## DIS3-like exonuclease 2 (DIS3L2), Bos taurus [E1B7R0]

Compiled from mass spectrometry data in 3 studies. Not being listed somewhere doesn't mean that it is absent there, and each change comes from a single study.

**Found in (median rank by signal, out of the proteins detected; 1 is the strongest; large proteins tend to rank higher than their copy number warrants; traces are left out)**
• kidney	#2100 of 5200 (1 study)
• submandibular gland	#1700 of 3100 (1 study)
• granulosa cells	#2600 of 4100 (1 study)